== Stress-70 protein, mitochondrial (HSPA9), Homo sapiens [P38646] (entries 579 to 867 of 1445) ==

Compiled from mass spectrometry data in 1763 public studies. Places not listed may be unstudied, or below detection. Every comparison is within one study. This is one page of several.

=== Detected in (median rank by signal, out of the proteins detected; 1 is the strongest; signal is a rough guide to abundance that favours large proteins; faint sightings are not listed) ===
peripheral blood leukocytes: rank 140 of 4100 (1 study)
lung tumor: rank 150 of 4700 (5 studies, 120 to 300)
aortic endothelial cells: rank 170 of 6100 (2 studies, 110 to 230)
left ventricle myocardium: rank 110 of 2700 (3 studies, 83 to 280)
intestinal organoid monolayers (Homo sapiens with microbial community): rank 180 of 6300 (1 study)
iPSC-derived microglia: rank 150 of 4800 (4 studies, 73 to 210)
keratinocytes: rank 140 of 4100 (6 studies, 65 to 200)
stem cell-derived cardiomyocyte aggregates: rank 140 of 4000 (1 study)
HT-1080 cells: rank 160 of 5000 (5 studies, 23 to 180)
synovial fibroblasts: rank 100 of 2200 (3 studies, 100 to 150)
CHME3 cells: rank 140 of 3800 (1 study)
pancreatic tumor epithelium: rank 130 of 3200 (1 study)
retina: rank 140 of 4100 (2 studies, 73 to 220)
leukemic stem/progenitor cells: rank 200 of 7800 (1 study)
colon mucosa: rank 140 of 3700 (4 studies, 110 to 210)
dental pulp stem cells: rank 150 of 4400 (1 study)
neural progenitor cells: rank 140 of 4000 (6 studies, 45 to 280)
fibroblasts (Homo sapiens with Murine respirovirus): rank 200 of 7300 (1 study)
coronary artery smooth muscle cells: rank 140 of 3600 (2 studies, 110 to 170)
SNU-387 cells: rank 180 of 6300 (2 studies, 180 to 190)
dermal fibroblasts: rank 170 of 5300 (10 studies, middle half 130 to 190)
lentoid bodies: rank 220 of 8700 (1 study)
internal thoracic artery endothelial cells: rank 130 of 3000 (1 study)
brown adipocytes: rank 130 of 3100 (1 study)
cardiac organoids: rank 170 of 5200 (2 studies, 110 to 230)
SEM cells: rank 210 of 8100 (1 study)
tubulointerstitium: rank 85 of 1300 (1 study)
neuroepithelial stem cells: rank 140 of 3200 (1 study)
mature monocyte-derived dendritic cells: rank 150 of 3800 (1 study)
heart: rank 120 of 2400 (6 studies, 74 to 170)
cartilage chondrocytes: rank 130 of 3100 (1 study)
liver: rank 160 of 4700 (21 studies, middle half 140 to 200)
RPTEC/TERT1 cells: rank 140 of 3300 (2 studies, 120 to 160)
CD8+ T cells: rank 120 of 2400 (4 studies, 53 to 210)
telencephalic organoids: rank 190 of 5900 (1 study)
iPSC-derived midbrain progenitor cells: rank 200 of 6700 (1 study)
CD34+ bone marrow cells: rank 160 of 4100 (1 study)
primary hepatocytes: rank 170 of 4900 (3 studies, 170 to 220)
pancreatic β-like cell spheroids: rank 120 of 2400 (1 study)
MDA-MB-231-LM2 cells: rank 180 of 5600 (1 study)
cerebral cortex: rank 170 of 4600 (6 studies, 68 to 280)
NBL-S cells: rank 160 of 3900 (1 study)
adipose tissue mast cells: rank 140 of 3000 (1 study)
brain endothelial cells: rank 230 of 8500 (1 study)
Purkinje cells: rank 150 of 3400 (1 study)
monocytes (Homo sapiens with Zika virus): rank 130 of 2800 (1 study)
testicular peritubular cells: rank 130 of 2600 (2 studies, 87 to 170)
skin mast cells: rank 140 of 2900 (1 study)
temporal cortex: rank 170 of 4800 (2 studies, 160 to 190)
MSTO-211H spheroids: rank 48 of 360 (1 study)
sensorimotor cortex: rank 140 of 3200 (1 study)
mobilized peripheral blood CD34+ cells: rank 230 of 8300 (1 study)
hepatic progenitor cells: rank 150 of 3400 (1 study)
ALL-SIL cells: rank 150 of 3300 (1 study)
skeletal muscle myotubes: rank 150 of 3400 (2 studies, 79 to 220)
A549-ACE2 cells (Homo sapiens with Severe acute respiratory syndrome-related coronavirus): rank 190 of 5700 (1 study)
monocytes: rank 140 of 2900 (4 studies, 93 to 270)
ileum: rank 150 of 3500 (1 study)
umbilical cord blood: rank 120 of 2200 (1 study)
prostate cancer organoids: rank 220 of 7100 (1 study)
monocyte-derived mature dendritic cells: rank 160 of 3900 (1 study)
intracellular in epithelial cells (Pseudomonas aeruginosa with Homo sapiens): rank 170 of 4200 (1 study)
medulla oblongata: rank 140 of 2900 (1 study)
skin fibroblasts: rank 170 of 3900 (10 studies, middle half 110 to 260)
kidney endothelial cells: rank 240 of 8500 (1 study)
monocyte-derived mature dendritic cells (Homo sapiens with Human alphaherpesvirus 2): rank 170 of 3900 (1 study)
right ventricle myocardium: rank 140 of 2600 (1 study)
KGN cells: rank 170 of 4100 (3 studies, 110 to 210)
MRC-5 cells: rank 160 of 3500 (3 studies, 71 to 330)
melanoma: rank 230 of 7300 (3 studies, 150 to 350)
memory T cells: rank 200 of 5500 (1 study)
hepatocyte spheroids: rank 150 of 3200 (3 studies, 69 to 200)
NLF cells: rank 160 of 3600 (1 study)
nasal epithelium ALI culture (Homo sapiens with Severe acute respiratory syndrome coronavirus 2): rank 180 of 4300 (1 study)
SUP-T1 cells: rank 140 of 2700 (2 studies, 64 to 220)
bone marrow: rank 170 of 3800 (2 studies, 140 to 200)
pluripotent stem cell-derived neurons: rank 170 of 4100 (1 study)
mature monocyte-derived dendritic cells (Homo sapiens with human herpesvirus 2): rank 170 of 3800 (1 study)
olfactory neuroepithelial cells: rank 150 of 2900 (1 study)
chronic lymphocytic leukemia cells: rank 170 of 3800 (3 studies, 77 to 180)
lung endothelial cells: rank 250 of 8500 (1 study)
double-positive cells: rank 210 of 5800 (1 study)
HepaRG cells: rank 130 of 2200 (3 studies, 81 to 150)
middle temporal gyrus: rank 160 of 3200 (1 study)
naive B cells: rank 160 of 3300 (2 studies, 61 to 260)
small airway: rank 140 of 2600 (1 study)
HFF-1 cells: rank 190 of 4700 (4 studies, 130 to 310)
umbilical vein endothelial cells: rank 180 of 4100 (6 studies, 41 to 290)
iPSC-derived cortical neurons: rank 210 of 5500 (2 studies, 160 to 260)
SU-DIPGXIII cells: rank 140 of 2600 (1 study)
ventricular zone: rank 140 of 2600 (1 study)
prefrontal cortex: rank 120 of 1600 (3 studies, 47 to 150)
nasal epithelium ALI culture: rank 190 of 4300 (1 study)
naive T cells: rank 210 of 5400 (1 study)
alveolar type 2 epithelial cells: rank 150 of 2600 (1 study)
hTERT RPE-1 cells: rank 240 of 7100 (3 studies, 72 to 300)
thymus: rank 160 of 3100 (1 study)
soleus muscle: rank 200 of 4700 (2 studies, 160 to 240)
cardiac endothelial cells: rank 270 of 8400 (1 study)
neurons: rank 220 of 5800 (1 study)
cerebellum: rank 180 of 3700 (4 studies, 100 to 250)
liver endothelial cells: rank 270 of 8400 (1 study)
thyroid gland: rank 190 of 4000 (3 studies, 170 to 230)
cortical plate: rank 150 of 2600 (1 study)
skin tumor: rank 180 of 3500 (2 studies, 95 to 260)
fibroblasts: rank 230 of 5700 (6 studies, 94 to 260)
neural stem cell spheroids: rank 160 of 2600 (1 study)
Burkitt lymphoma tumor: rank 210 of 4900 (1 study)
RPE1 cells: rank 170 of 3000 (6 studies, 62 to 400)
ARPE-19 cells: rank 250 of 6600 (2 studies, 100 to 390)
anterior lens capsule: rank 230 of 5500 (1 study)
cancer-associated fibroblasts: rank 250 of 6700 (2 studies, 180 to 330)
LM2 cells: rank 260 of 7400 (1 study)
epithelium overlying fibroblastic foci: rank 160 of 2500 (1 study)
TIG-3 cells: rank 250 of 6700 (1 study)
pancreatic tumor: rank 220 of 5100 (4 studies, 200 to 370)
iPSC-derived neural stem cells (Homo sapiens with Zika virus): rank 120 of 1500 (1 study)
lung airway cells: rank 120 of 1500 (1 study)
urinary bladder: rank 170 of 3100 (2 studies, 70 to 280)
interventricular septum: rank 230 of 5400 (1 study)
myoblasts: rank 160 of 2700 (2 studies, 92 to 230)
blood outgrowth endothelial cells: rank 290 of 8300 (1 study)
mesangial cells: rank 260 of 6800 (1 study)
placental villi: rank 180 of 3200 (1 study)
endometrial stromal cells: rank 110 of 1300 (1 study)
regulatory T cells: rank 180 of 3100 (1 study)
high-grade glioma: rank 190 of 3500 (2 studies, 140 to 240)
placental villi (Homo sapiens with Zika virus): rank 180 of 3200 (1 study)
microglia: rank 280 of 7200 (1 study)
right atrial appendage: rank 200 of 3900 (1 study)
stem cell-derived islets: rank 220 of 4700 (1 study)
air-liquid interface bronchial epithelial cultures (Homo sapiens with Rhinovirus C): rank 140 of 1900 (1 study)
Huh7 xenograft tumor (Homo sapiens with Mus musculus): rank 220 of 4400 (1 study)
endothelial cells: rank 170 of 2700 (2 studies, 140 to 200)
iPSC-derived neural stem cells: rank 130 of 1500 (1 study)
placenta: rank 130 of 1600 (3 studies, 55 to 180)
low-grade serous ovarian cancer cells: rank 200 of 3400 (1 study)
parietal cortex: rank 200 of 3700 (1 study)
3D bone model: rank 200 of 3300 (1 study)
SCaBER cells: rank 250 of 5400 (1 study)
pancreatic ductal adenocarcinoma xenograft (Homo sapiens with Mus musculus): rank 180 of 2800 (1 study)
bone marrow reticulocytes: rank 140 of 1700 (1 study)
monocyte-derived dendritic cells: rank 160 of 2100 (1 study)
monocyte-derived mature dendritic cells (Homo sapiens with Human alphaherpesvirus 1): rank 210 of 3900 (1 study)
MO3.13 cells: rank 150 of 2000 (3 studies, 98 to 280)
conventional CD4+ T cells: rank 190 of 3000 (1 study)
occipital cortex: rank 220 of 3800 (1 study)
pancreas: rank 210 of 3600 (6 studies, 190 to 290)
cortical neurons: rank 160 of 2200 (1 study)
distal colon: rank 140 of 1600 (1 study)
decidua: rank 150 of 1900 (1 study)
myoblasts (Homo sapiens with Zika virus): rank 200 of 3300 (1 study)
prostate tumor orthograft (Homo sapiens with Mus musculus): rank 190 of 3000 (1 study)
iPSC-derived dopaminergic neurons: rank 340 of 8800 (1 study)
colon: rank 210 of 3500 (10 studies, middle half 190 to 250)
synovial membrane: rank 300 of 7000 (1 study)
iPSC-derived neural stem cells (Homo sapiens with Dengue virus): rank 140 of 1500 (1 study)
cardiac fibroblasts: rank 210 of 3200 (2 studies, 170 to 240)
kidney organoids: rank 230 of 3800 (2 studies, 110 to 350)
proximal colon: rank 140 of 1600 (1 study)
sonicate fluid: rank 190 of 2700 (1 study)
breast: rank 180 of 2300 (6 studies, 140 to 340)
jejunal enteroids: rank 300 of 6700 (1 study)
brainstem: rank 240 of 4000 (1 study)
CD8+ T cell clones: rank 200 of 2800 (1 study)
CD3+ T cells: rank 210 of 3100 (1 study)
BEAS-2B cells: rank 190 of 2500 (3 studies, 40 to 270)
esophagus: rank 200 of 2800 (6 studies, 130 to 730)
dermis: rank 180 of 2300 (3 studies, 150 to 330)
vertebra: rank 290 of 5700 (1 study)
LN-18 cells: rank 180 of 2300 (1 study)
myocardium: rank 210 of 2800 (1 study)
brain organoids (Homo sapiens with Oropouche virus): rank 280 of 5200 (1 study)
bronchial epithelial cells (Homo sapiens with Severe acute respiratory syndrome-related coronavirus): rank 290 of 5400 (1 study)
IMR-90 cells: rank 340 of 7500 (1 study)
limbal epithelial stem cells: rank 260 of 4100 (1 study)
bronchial epithelial cells (Homo sapiens with Severe acute respiratory syndrome coronavirus 2): rank 290 of 5400 (1 study)
HFF cells infected with parasites (Toxoplasma gondii with Homo sapiens): rank 260 of 4000 (1 study)
ileal surface epithelium: rank 130 of 1100 (1 study)
temporal lobe: rank 250 of 3800 (1 study)
thoracic aorta: rank 340 of 6800 (1 study)
terminal ileum: rank 160 of 1500 (1 study)
epidermis of skin equivalent: rank 260 of 3700 (1 study)
cytotrophoblast progenitor cells: rank 240 of 2900 (1 study)
colon submucosa/wall: rank 240 of 3000 (1 study)
oral squamous cell carcinoma tissue: rank 180 of 1700 (1 study)
iPSC-derived midbrain dopaminergic neurons: rank 360 of 6800 (2 studies, 150 to 580)
nasal mucosa: rank 220 of 2400 (2 studies, 170 to 270)
HFF-1 cells (Homo sapiens with Monkeypox virus): rank 250 of 3000 (1 study)
HMEC-1 cells: rank 260 of 3300 (1 study)
jejunal enterocytes: rank 360 of 6200 (1 study)
differentiated SH-SY5Y cells: rank 170 of 1300 (1 study)
HFE145 cells: rank 220 of 2400 (1 study)
head and neck squamous cell carcinoma tumor: rank 450 of 9200 (1 study)
duodenum: rank 170 of 1300 (2 studies, 140 to 200)
adipose-derived stem cells: rank 260 of 3100 (1 study)
coronary artery: rank 140 of 880 (1 study)
organotypic epidermis: rank 390 of 6700 (1 study)
brain parenchyma: rank 110 of 570 (1 study)
circulating osteoprogenitor cells: rank 260 of 2900 (1 study)
prostate: rank 240 of 2500 (5 studies, 72 to 540)
B cells: rank 260 of 2900 (3 studies, 190 to 700)
cultured adipocytes: rank 380 of 6000 (1 study)
olfactory bulb: rank 270 of 3000 (2 studies, 180 to 360)
B-ALL cells: rank 210 of 1800 (1 study)
esophageal epithelium: rank 240 of 2500 (1 study)
epithelial cells: rank 260 of 2900 (1 study)
muscle-tendon tissue: rank 270 of 3000 (1 study)
amygdala: rank 200 of 1700 (1 study)
mature monocyte-derived dendritic cells (Homo sapiens with human herpesvirus 1): rank 300 of 3800 (1 study)
jejunal mucosa: rank 400 of 6400 (1 study)
3D intestinal model: rank 160 of 1100 (1 study)
cerebellar cortex: rank 170 of 1100 (2 studies, 92 to 250)
rectal cancer: rank 320 of 4000 (1 study)
subcutaneous adipose tissue: rank 280 of 3100 (4 studies, 260 to 840)
oral squamous cell carcinoma: rank 340 of 4600 (1 study)
pelvis: rank 380 of 5400 (1 study)
skeletal muscle fibers: rank 240 of 2200 (7 studies, 170 to 440)
cultured breast cell line: rank 440 of 6900 (1 study)
C-33 A cells: rank 190 of 1400 (1 study)
melanoma tumor: rank 270 of 2700 (1 study)
intermediate monocytes: rank 340 of 4100 (1 study)
skeletal muscle: rank 240 of 2100 (17 studies, middle half 190 to 260)
visceral adipose tissue: rank 250 of 2300 (3 studies, 250 to 260)
articular chondrocytes: rank 340 of 4000 (2 studies, 180 to 500)
alveoli: rank 200 of 1400 (1 study)
pancreatic stroma: rank 250 of 2000 (1 study)
KKU-100 cells: rank 62 of 130 (1 study)
placenta barrier model: rank 460 of 7000 (1 study)
glomeruli: rank 190 of 1200 (4 studies, 110 to 300)
ovary: rank 340 of 3600 (2 studies, 160 to 520)
breast lobules: rank 170 of 900 (1 study)
meningioma: rank 180 of 1100 (3 studies, 150 to 220)
epidermal keratinocytes: rank 300 of 2900 (3 studies, 70 to 470)
skin organoid epidermis: rank 480 of 7100 (1 study)
gastric tumor tissue: rank 220 of 1500 (1 study)
lung: rank 320 of 3100 (11 studies, middle half 130 to 430)
glomerulus: rank 240 of 1800 (5 studies, 220 to 300)
platelets: rank 320 of 3100 (7 studies, 200 to 430)
skin: rank 250 of 1900 (16 studies, middle half 210 to 410)
tonsil: rank 350 of 3600 (2 studies, 280 to 410)
bile duct: rank 310 of 2800 (2 studies, 160 to 460)
bone marrow mesenchymal progenitor cells: rank 350 of 3500 (1 study)
white matter: rank 280 of 2000 (6 studies, 87 to 350)
RT-112 cells: rank 320 of 2600 (2 studies, 42 to 590)
thyroid: rank 280 of 1900 (3 studies, 56 to 420)
anus: rank 320 of 2600 (1 study)
epidermis: rank 280 of 1900 (5 studies, 140 to 560)
frontal lobe: rank 350 of 3000 (1 study)
3D intestinal model (Homo sapiens with Entamoeba histolytica): rank 230 of 1200 (1 study)
pancreatic tumor stroma: rank 290 of 1900 (1 study)
carotid atherosclerotic plaque: rank 370 of 3000 (2 studies, 170 to 580)
epiretinal membrane: rank 230 of 1200 (1 study)
mitral valve: rank 300 of 1900 (2 studies, 140 to 460)
blood platelets: rank 310 of 1900 (3 studies, 300 to 360)
embryo: rank 240 of 1200 (1 study)
BJ fibroblasts: rank 350 of 2500 (1 study)
brain capillary: rank 140 of 390 (1 study)
teratoma: rank 420 of 3400 (1 study)
intervertebral disc (Homo sapiens with Mycobacterium tuberculosis): rank 270 of 1400 (1 study)
infrarenal aorta: rank 350 of 2300 (1 study)
carotid artery: rank 340 of 2200 (1 study)
cortex-derived Silk-Ovarioids: rank 180 of 580 (1 study)
medulla-derived Silk-Ovarioids: rank 180 of 580 (1 study)
iPSC-derived skeletal muscle cells: rank 250 of 1200 (1 study)
maternal-fetal contact region: rank 260 of 1200 (1 study)
bronchoalveolar lavage fluid: rank 430 of 3200 (2 studies, 130 to 730)
articular cartilage: rank 470 of 3800 (2 studies, 94 to 850)
endometrial organoids: rank 250 of 1100 (1 study)
lung alveoli: rank 320 of 1700 (1 study)
trigeminal ganglion: rank 370 of 2300 (1 study)
spinal cord: rank 220 of 820 (1 study)
type 1 skeletal muscle fibers: rank 340 of 1900 (1 study)
fibroblastic foci: rank 350 of 2000 (2 studies, 260 to 440)
olfactory mucosa: rank 460 of 3300 (1 study)
vertebral bone: rank 150 of 360 (1 study)
aortic valve: rank 500 of 3800 (1 study)
white blood cells: rank 370 of 2100 (2 studies, 240 to 500)
skull: rank 520 of 4200 (2 studies, 300 to 750)
type 2 skeletal muscle fibers: rank 370 of 1900 (1 study)
cerebral thrombus: rank 200 of 530 (1 study)
pelvis bone marrow: rank 650 of 5500 (1 study)
vertebral bone marrow: rank 240 of 760 (1 study)
skeletal muscle organoids: rank 270 of 920 (1 study)
cerebral arteries: rank 180 of 430 (1 study)
lymph node: rank 400 of 2000 (1 study)
vertebra bone marrow: rank 670 of 5400 (1 study)
meninges: rank 480 of 2800 (2 studies, 280 to 680)
mammary gland: rank 300 of 950 (1 study)